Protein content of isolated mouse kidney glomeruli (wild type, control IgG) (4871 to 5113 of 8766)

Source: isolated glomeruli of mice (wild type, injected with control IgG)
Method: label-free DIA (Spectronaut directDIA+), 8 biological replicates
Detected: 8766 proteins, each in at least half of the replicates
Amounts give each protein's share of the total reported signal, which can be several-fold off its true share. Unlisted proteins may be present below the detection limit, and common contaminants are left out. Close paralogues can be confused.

Processing of 1, ribonuclease P/MRP family, (S. cerevisiae) (Pop1) [Q8K205] [9.8 ppm]
Fas apoptotic inhibitory molecule 1 (Faim) [Q9WUD8] [9.8 ppm]
Ceramide synthase 5 (Cers5) [Q9D6K9] [9.8 ppm]
G1/S-specific cyclin-D3 (Ccnd3) [P30282] [9.8 ppm]
Cxx1c protein (Rtl8c) [Q9D6I0] [9.8 ppm]
Histone acetyltransferase KAT7 (Kat7) [Q5SVQ0] [9.8 ppm]
Testis-specific Y-encoded-like protein 1 (Tspyl1) [O88852] [9.8 ppm]
Suppressor of tumorigenicity 7 protein-like (St7l) [Q8K4P7] [9.8 ppm, detected in 5 of 8]
Protein canopy homolog 4 (Cnpy4) [Q8BQ47] [9.8 ppm]
Beta-arrestin-2 (Arrb2) [Q91YI4] [9.8 ppm]
Trinucleotide repeat-containing gene 6B protein (Tnrc6b) [Q8BKI2] [9.8 ppm]
UPF0449 protein C19orf25 homolog (Q9D7E4) [9.8 ppm]
Protein PRRC2B (Prrc2b) [Q7TPM1] [9.8 ppm]
Transmembrane and coiled-coil domain protein 3 (Tmcc3) [Q8R310] [9.8 ppm]
Thioredoxin reductase 3 (Txnrd3) [Q99MD6] [9.8 ppm]
1-acyl-sn-glycerol-3-phosphate acyltransferase epsilon (Agpat5) [Q9D1E8] [9.8 ppm]
Signal-induced proliferation-associated 1-like protein 3 (Sipa1l3) [G3X9J0] [9.8 ppm]
Ribonuclease H2 subunit A (Rnaseh2a) [Q9CWY8] [9.7 ppm]
Zinc finger protein 593 (Znf593) [Q9DB42] [9.7 ppm]
Protein LSM14 homolog A (Lsm14a) [Q8K2F8] [9.7 ppm]
Thymidylate kinase (Dtymk) [P97930] [9.7 ppm]
Translocating chain-associated membrane protein 2 (Tram2) [Q924Z5] [9.7 ppm]
Protein virilizer homolog (Virma) [A2AIV2] [9.7 ppm]
Mediator of RNA polymerase II transcription subunit 17 (Med17) [Q8VCD5] [9.7 ppm]
COX assembly mitochondrial protein homolog (Cmc1) [Q9CPZ8] [9.7 ppm]
Glutathione S-transferase 3, mitochondrial (Mgst3) [Q9CPU4] [9.7 ppm]
Large ribosomal subunit protein uL22m (Mrpl22) [Q8BU88] [9.7 ppm]
Cadherin-2 (Cdh2) [P15116] [9.6 ppm]
FAD synthase (Flad1) [Q8R123] [9.6 ppm]
GRB10-interacting GYF protein 1 (Gigyf1) [Q99MR1] [9.6 ppm]
1,5-anhydro-D-fructose reductase (Akr1e2) [Q9DCT1] [9.6 ppm]
Lysosomal cobalamin transporter ABCD4 (Abcd4) [O89016] [9.6 ppm]
Translational activator of cytochrome c oxidase 1 (Taco1) [Q8K0Z7] [9.6 ppm]
NADH dehydrogenase [ubiquinone] 1 alpha subcomplex assembly factor 3 (Ndufaf3) [Q9JKL4] [9.6 ppm]
Multivesicular body subunit 12A (Mvb12a) [Q78HU3] [9.6 ppm]
Tuberin (Tsc2) [Q61037] [9.6 ppm]
Type 2 lactosamine alpha-2,3-sialyltransferase (St3gal6) [Q8VIB3] [9.6 ppm]
Centrin-3 (Cetn3) [O35648] [9.6 ppm]
Queuine tRNA-ribosyltransferase accessory subunit 2 (Qtrt2) [B8ZXI1] [9.6 ppm]
Neutral amino acid transporter B(0) (Slc1a5) [P51912] [9.6 ppm]
Rho GTPase-activating protein 12 (Arhgap12) [Q8C0D4] [9.6 ppm]
Adaptin ear-binding coat-associated protein 1 (Necap1) [Q9CR95] [9.6 ppm]
ER membrane protein complex subunit 3 (Emc3) [Q99KI3] [9.6 ppm]
Lipid scramblase CLPTM1L (Clptm1l) [Q8BXA5] [9.6 ppm]
Tubulin-specific chaperone E (Tbce) [Q8CIV8] [9.6 ppm]
Transmembrane protein 47 (Tmem47) [Q9JJG6] [9.6 ppm]
CST complex subunit STN1 (Stn1) [Q8K2X3] [9.6 ppm]
[Pyruvate dehydrogenase (acetyl-transferring)] kinase isozyme 1, mitochondrial (Pdk1) [Q8BFP9] [9.6 ppm]
WD repeat-containing protein 46 (Wdr46) [Q9Z0H1] [9.5 ppm]
Protein YIPF5 (Yipf5) [Q9EQQ2] [9.5 ppm]
Protein SCO1 homolog, mitochondrial (Sco1) [Q5SUC9] [9.5 ppm]
Solute carrier family 4 (anion exchanger), member 1, adaptor protein (Slc4a1ap) [E9PX68] [9.5 ppm]
Cysteine and tyrosine-rich protein 1 (Cyyr1) [Q8VIH7] [9.5 ppm]
Unconventional myosin-IXb (Myo9b) [Q9QY06] [9.5 ppm]
Tectonic-3 (Tctn3) [Q8R2Q6] [9.5 ppm]
RILP-like protein 2 (Rilpl2) [Q99LE1] [9.5 ppm]
RNA-binding protein 7 (Rbm7) [Q9CQT2] [9.5 ppm]
Pecanex-like protein 4 (Pcnx4) [Q3UVY5] [9.5 ppm]
UDP-N-acetylglucosamine--dolichyl-phosphate N-acetylglucosaminephosphotransferase (Dpagt1) [P42867] [9.5 ppm]
Glutathione peroxidase 7 (Gpx7) [Q99LJ6] [9.5 ppm]
Glutamate-rich WD repeat-containing protein 1 (Grwd1) [Q810D6] [9.5 ppm]
Rho guanine nucleotide exchange factor TIAM1 (Tiam1) [Q60610] [9.5 ppm]
DNA repair endonuclease XPF (Ercc4) [Q9QZD4] [9.5 ppm]
Ribonucleoside-diphosphate reductase subunit M2 B (Rrm2b) [Q6PEE3] [9.5 ppm]
Gamma-glutamylcyclotransferase (Ggct) [Q9D7X8] [9.5 ppm]
Transcriptional repressor CTCF (Ctcf) [Q61164] [9.5 ppm]
H(+)/Cl(-) exchange transporter 7 (Clcn7) [O70496] [9.5 ppm]
Nucleosome assembly protein 1-like 1 (Nap1l1) [P28656] [9.4 ppm]
tRNA methyltransferase 10 homolog C (Trmt10c) [Q3UFY8] [9.4 ppm]
Glycerophosphoinositol inositolphosphodiesterase GDPD2 (Gdpd2) [Q9ESM6] [9.4 ppm]
Transcription initiation factor TFIID subunit 2 (Taf2) [Q8C176] [9.4 ppm]
Epidermal growth factor receptor (Egfr) [Q01279] [9.4 ppm]
Rab11 family-interacting protein 5 (Rab11fip5) [Q8R361] [9.4 ppm]
T-box transcription factor TBX3 (Tbx3) [P70324] [9.4 ppm]
Sorting nexin-30 (Snx30) [Q8CE50] [9.4 ppm]
Prefoldin subunit 4 (Pfdn4) [Q3UWL8] [9.4 ppm]
Surfeit locus protein 2 (Surf2) [P09926] [9.4 ppm]
COMM domain-containing protein 1 (Commd1) [Q8K4M5] [9.4 ppm]
Glutamate carboxypeptidase 2 (Folh1) [O35409] [9.4 ppm]
La-related protein 4B (Larp4b) [Q6A0A2] [9.4 ppm]
Pseudouridylate synthase 1 homolog (Pus1) [Q9WU56] [9.4 ppm]
Neuferricin (Cyb5d2) [Q5SSH8] [9.4 ppm]
Homer protein homolog 1 (Homer1) [Q9Z2Y3] [9.4 ppm]
Aspartoacylase (Aspa) [Q8R3P0] [9.4 ppm]
Unconventional myosin-VIIb (Myo7b) [Q99MZ6] [9.4 ppm]
Kinesin-like protein KIF1B (Kif1b) [Q60575] [9.4 ppm]
CBP80/20-dependent translation initiation factor (Ctif) [Q6PEE2] [9.4 ppm]
Receptor-transporting protein 4 (Rtp4) [Q9ER80] [9.4 ppm]
Acetyl-coenzyme A thioesterase (Acot12) [Q9DBK0] [9.4 ppm]
Golgi SNAP receptor complex member 2 (Gosr2) [O35166] [9.4 ppm]
Exostosin-like 2 (Extl2) [Q9ES89] [9.3 ppm]
Bcl-2-related ovarian killer protein (Bok) [O35425] [9.3 ppm]
Rap guanine nucleotide exchange factor (GEF) 1 (Rapgef1) [A0A5F8MPI9] [9.3 ppm]
PAN2-PAN3 deadenylation complex catalytic subunit Pan2 (Pan2) [Q8BGF7] [9.3 ppm]
Inositol monophosphatase 2 (Impa2) [Q91UZ5] [9.3 ppm]
Large ribosomal subunit protein uL24m (Mrpl24) [Q9CQ06] [9.3 ppm]
Biogenesis of lysosome-related organelles complex 1 subunit 3 (Bloc1s3) [Q5U5M8] [9.3 ppm]
Derlin-2 (Derl2) [Q8BNI4] [9.3 ppm]
Sorting nexin-21 (Snx21) [Q3UR97] [9.3 ppm]
Solute carrier family 2, facilitated glucose transporter member 12 (Slc2a12) [Q8BFW9] [9.3 ppm]
Methyltransferase like 27 (Mettl27) [Q8BGM4] [9.3 ppm]
Prostatic acid phosphatase (Acp3) [Q8CE08] [9.3 ppm]
DNA replication licensing factor MCM6 (Mcm6) [P97311] [9.3 ppm]
Chromobox protein homolog 7 (Cbx7) [Q8VDS3] [9.3 ppm]
Zinc finger protein 512B (Zfp512b) [Q6PHP4] [9.3 ppm]
Prickle-like protein 2 (Prickle2) [Q80Y24] [9.3 ppm]
Coiled-coil domain-containing protein 8 homolog (Ccdc8) [D3YZV8] [9.2 ppm]
Large ribosomal subunit protein uL1m (Mrpl1) [Q99N96] [9.2 ppm]
BAR/IMD domain-containing adapter protein 2-like 1 (Baiap2l1) [Q9DBJ3] [9.2 ppm]
Histone deacetylase complex subunit SAP30L (Sap30l) [Q5SQF8] [9.2 ppm]
Integrator complex subunit 12 (Ints12) [Q9D168] [9.2 ppm]
Renalase (Rnls) [A7RDN6] [9.2 ppm]
Osteopetrosis-associated transmembrane protein 1 (Ostm1) [Q8BGT0] [9.2 ppm]
Presenilin-associated rhomboid-like protein, mitochondrial (Parl) [Q5XJY4] [9.2 ppm]
Sclerostin (Sost) [Q99P68] [9.2 ppm, detected in 6 of 8]
Transmembrane protein 41A (Tmem41a) [Q9D8U2] [9.2 ppm]
Thiamine-triphosphatase (Thtpa) [Q8JZL3] [9.2 ppm]
Inactive rhomboid protein 2 (Rhbdf2) [Q80WQ6] [9.2 ppm]
RNA polymerase II-associated factor 1 homolog (Paf1) [Q8K2T8] [9.2 ppm]
Transcription regulator protein BACH1 (Bach1) [P97302] [9.2 ppm, detected in 7 of 8]
Tuftelin-interacting protein 11 (Tfip11) [Q9ERA6] [9.2 ppm]
N-acetylglucosaminyldiphosphodolichol N-acetylglucosaminyltransferase (Glt28d2) [Q8BML3] [9.2 ppm]
GPI ethanolamine phosphate transferase 2 (Pigg) [D3Z3Y1] [9.2 ppm]
Immunoglobulin heavy variable 7-3 (Ighv7-3) [A0A075B5R2] [9.2 ppm]
Ubiquitin carboxyl-terminal hydrolase 40 (Usp40) [Q8BWR4] [9.2 ppm]
Fatty acid CoA ligase Acsl3 (Acsl3) [Q9CZW4] [9.2 ppm]
Mitochondrial chaperone BCS1 (Bcs1l) [Q9CZP5] [9.2 ppm]
Claudin-5 (Cldn5) [O54942] [9.2 ppm]
Microfibrillar-associated protein 1A (Mfap1a/Mfap1b) [C0HKD8] [9.2 ppm]
Zinc finger, MYND-type containing 8 (Zmynd8) [A2A484] [9.2 ppm]
ADP-ribosyl cyclase/cyclic ADP-ribose hydrolase 2 (Bst1) [Q64277] [9.2 ppm]
Ubiquitin-associated domain-containing protein 2 (Ubac2) [Q8R1K1] [9.2 ppm]
Signal recognition particle 9 kDa protein (Srp9) [P49962] [9.1 ppm]
Claudin-15 (Cldn15) [Q9Z0S5] [9.1 ppm]
TBC domain-containing protein kinase-like protein (Tbck) [Q8BM85] [9.1 ppm]
Lysyl oxidase homolog 2 (Loxl2) [P58022] [9.1 ppm]
Tartrate-resistant acid phosphatase type 5 (Acp5) [Q05117] [9.1 ppm]
Tubulin beta-1 chain (Tubb1) [A2AQ07] [9.1 ppm]
Protein S100-G (S100g) [P97816] [9.1 ppm]
Complement C1q tumor necrosis factor-related protein 5 (C1qtnf5) [Q8K479] [9.1 ppm]
UAP56-interacting factor (Fyttd1) [Q91Z49] [9.1 ppm]
Immunoglobulin heavy variable V1-20 (Ighv1-20) [A0A075B5U6] [9.1 ppm]
Nucleoside diphosphate kinase homolog 7 (Nme7) [Q9QXL8] [9.1 ppm]
Probable proline--tRNA ligase, mitochondrial (Pars2) [Q8CFI5] [9.1 ppm]
HAUS augmin-like complex, subunit 6 (Haus6) [Q6NV99] [9.1 ppm]
Protein CLEC16A (Clec16a) [Q80U30] [9.1 ppm]
Protein strawberry notch homolog 1 (Sbno1) [Q689Z5] [9.1 ppm]
Sperm-associated antigen 7 (Spag7) [Q7TNE3] [9.1 ppm]
Mitochondrial calcium uniporter regulator 1 (Mcur1) [Q9CXD6] [9.1 ppm]
Myotrophin (Mtpn) [P62774] [9.1 ppm]
THO complex subunit 3 (Thoc3) [Q8VE80] [9.1 ppm]
Ras-related protein Rab-11A (Rab11a) [P62492] [9.1 ppm]
Palmitoyltransferase ZDHHC6 (Zdhhc6) [Q9CPV7] [9.1 ppm]
Interferon regulatory factor 9 (Irf9) [Q61179] [9.1 ppm]
Integrator complex subunit 4 (Ints4) [Q8CIM8] [9 ppm]
Oxidoreductase NAD-binding domain-containing protein 1 (Oxnad1) [Q8VE38] [9 ppm]
BRCA2 and CDKN1A-interacting protein (Bccip) [Q9CWI3] [9 ppm]
BMS1 homolog, ribosome assembly protein (Yeast) (Bms1) [Q6PGF5] [9 ppm]
Nuclear pore complex protein Nup50 (Nup50) [Q9JIH2] [9 ppm]
Katanin p80 WD40 repeat-containing subunit B1 (Katnb1) [Q8BG40] [9 ppm]
Kinesin-like protein KIF7 (Kif7) [B7ZNG0] [9 ppm]
RAF proto-oncogene serine/threonine-protein kinase (Raf1) [Q99N57] [9 ppm]
Polyribonucleotide 5'-hydroxyl-kinase Clp1 (Clp1) [Q99LI9] [9 ppm]
Guanine nucleotide-binding protein-like 3 (Gnl3) [Q8CI11] [9 ppm]
Rhomboid-related protein 2 (Rhbdl2) [A2AGA4] [9 ppm]
Protein OS-9 (Os9) [Q8K2C7] [9 ppm]
SH3KBP1-binding protein 1 (Shkbp1) [Q6P7W2] [9 ppm]
CMP-N-acetylneuraminate-beta-galactosamide-alpha-2,3-sialyltransferase 1 (St3gal1) [P54751] [9 ppm]
Coiled-coil domain containing 191 (Ccdc191) [J3QQ27] [9 ppm, detected in 4 of 8]
Periodic tryptophan protein 1 homolog (Pwp1) [Q99LL5] [9 ppm]
Golgi apparatus membrane protein TVP23 homolog B (Tvp23b) [Q9D8T4] [9 ppm]
CREB3 regulatory factor (Crebrf) [Q8CDG5] [9 ppm]
Ubiquitin thioesterase otulin (Otulin) [Q3UCV8] [9 ppm]
Ectonucleoside triphosphate diphosphohydrolase 5 (Entpd5) [Q9WUZ9] [9 ppm]
DCN1-like protein 1 (Dcun1d1) [Q9QZ73] [9 ppm]
Beta-taxilin (Txlnb) [Q8VBT1] [9 ppm]
Heme A synthase COX15 (Cox15) [Q8BJ03] [9 ppm]
Beta-1,4-galactosyltransferase 7 (B4galt7) [Q8R087] [9 ppm]
RNA helicase (Dhx35) [A2ACQ1] [8.9 ppm]
Dynein axonemal assembly factor 10 (Dnaaf10) [Q8BGF3] [8.9 ppm]
Attractin (Atrn) [Q9WU60] [8.9 ppm]
Holocytochrome c-type synthase (Hccs) [P53702] [8.9 ppm]
Mitochondrial import inner membrane translocase subunit Tim23 (Timm23) [Q9WTQ8] [8.9 ppm]
FYVE, RhoGEF and PH domain-containing protein 6 (Fgd6) [Q69ZL1] [8.9 ppm]
Zinc finger and BTB domain containing 40 (Zbtb40) [Q6PCS8] [8.9 ppm]
Serine/threonine-protein phosphatase 2A 55 kDa regulatory subunit B delta isoform (Ppp2r2d) [Q925E7] [8.9 ppm]
Ashwin (Q922M7) [8.9 ppm]
Complement decay-accelerating factor, GPI-anchored (Cd55) [Q61475] [8.9 ppm]
Dehydrogenase/reductase SDR family member 7B (Dhrs7b) [Q99J47] [8.9 ppm]
Thiol S-methyltransferase TMT1B (Tmt1b) [Q9DD20] [8.9 ppm]
Interleukin-4 receptor subunit alpha (Il4r) [P16382] [8.9 ppm]
Vacuolar protein sorting-associated protein 37C (Vps37c) [Q8R105] [8.9 ppm]
Protein Dr1 (Dr1) [Q91WV0] [8.9 ppm]
Kinase D-interacting substrate 220 (Kidins220) [E9Q9B7] [8.9 ppm]
Formin-like protein 1 (Fmnl1) [Q9JL26] [8.9 ppm]
Mortality factor 4-like protein 1 (Morf4l1) [P60762] [8.9 ppm]
Seipin (Bscl2) [Q9Z2E9] [8.9 ppm]
Zinc finger protein 384 (Zfp384) [E9Q1A5] [8.9 ppm]
EMI domain-containing protein 1 (Emid1) [Q91VF5] [8.9 ppm]
Ankyrin repeat domain-containing protein 54 (Ankrd54) [Q91WK7] [8.9 ppm]
Atypical kinase COQ8B, mitochondrial (Coq8b) [Q566J8] [8.9 ppm]
Coiled-coil domain-containing protein 12 (Ccdc12) [Q8R344] [8.9 ppm]
Angiopoietin-2 (Angpt2) [O35608] [8.9 ppm]
Probable glutathione peroxidase 8 (Gpx8) [Q9D7B7] [8.9 ppm]
Ferredoxin-2, mitochondrial (Fdx2) [Q9CPW2] [8.9 ppm]
Eukaryotic translation elongation factor 1 epsilon-1 (Eef1e1) [Q9D1M4] [8.9 ppm]
Methionine synthase reductase (Mtrr) [Q8C1A3] [8.9 ppm, detected in 7 of 8]
Conserved oligomeric Golgi complex subunit 3 (Cog3) [Q8CI04] [8.9 ppm]
Uroporphyrinogen-III synthase (Uros) [P51163] [8.9 ppm]
Inhibin beta E chain (Inhbe) [O08717] [8.8 ppm]
Winged helix repair factor 1 (Whr1) [Q9JHN8] [8.8 ppm]
Forkhead box protein C2 (Foxc2) [Q61850] [8.8 ppm]
BRISC and BRCA1-A complex member 1 (Babam1) [Q3UI43] [8.8 ppm]
Ubiquitin-protein ligase E3C (Ube3c) [Q80U95] [8.8 ppm]
Zinc finger FYVE domain-containing protein 1 (Zfyve1) [Q810J8] [8.8 ppm]
Ragulator complex protein LAMTOR2 (Lamtor2) [Q9JHS3] [8.8 ppm]
Thy-1 membrane glycoprotein (Thy1) [P01831] [8.8 ppm]
Phosphoglycerate kinase 2 (Pgk2) [P09041] [8.8 ppm]
Nuclear protein MDM1 (Mdm1) [Q9D067] [8.8 ppm]
Serine/threonine-protein kinase TAO2 (Taok2) [Q6ZQ29] [8.8 ppm]
Ceramide synthase 4 (Cers4) [Q9D6J1] [8.8 ppm]
Dynein axonemal assembly factor 5 (Dnaaf5) [B9EJR8] [8.8 ppm]
Choline/ethanolamine kinase (Chkb) [O55229] [8.8 ppm]
Nucleoporin NUP35 (Nup35) [Q8R4R6] [8.8 ppm]
Ran-binding protein 9 (Ranbp9) [P69566] [8.8 ppm]
Protein phosphatase Mn(2+)-dependent 1K (Ppm1k) [Q8BXN7] [8.8 ppm]
Mucolipin-1 (Mcoln1) [Q99J21] [8.8 ppm]
Exosome complex component RRP45 (Exosc9) [Q9JHI7] [8.8 ppm]
Ubiquinone biosynthesis protein COQ4 homolog, mitochondrial (Coq4) [Q8BGB8] [8.7 ppm]
E3 ubiquitin-protein ligase TRIM21 (Trim21) [Q62191] [8.7 ppm]
Xin actin-binding repeat-containing protein 1 (Xirp1) [O70373] [8.7 ppm]
Dehydrogenase/reductase SDR family member 11 (Dhrs11) [Q3U0B3] [8.7 ppm]
Phosphatidylinositol 3-kinase regulatory subunit beta (Pik3r2) [O08908] [8.7 ppm]
Nuclear receptor subfamily 1 group D member 2 (Nr1d2) [Q60674] [8.7 ppm]
V-set and transmembrane domain-containing protein 4 (Vstm4) [T1NXB5] [8.7 ppm]
Serine/threonine-protein kinase VRK3 (Vrk3) [Q8K3G5] [8.7 ppm]
Transmembrane protein 88 (Tmem88) [Q9D0N8] [8.7 ppm]
Pre-mRNA-splicing factor ISY1 homolog (Isy1) [Q69ZQ2] [8.7 ppm]
Granule associated Rac and RHOG effector 1 (Garre1) [Q8C5X1] [8.7 ppm]
E3 ubiquitin-protein ligase TRIM32 (Trim32) [Q8CH72] [8.7 ppm]
Endoplasmic reticulum lectin 1 (Erlec1) [Q8VEH8] [8.7 ppm]
Phosphatidylcholine transfer protein (Pctp) [P53808] [8.7 ppm]
E1A-binding protein p400 (Ep400) [Q8CHI8] [8.7 ppm]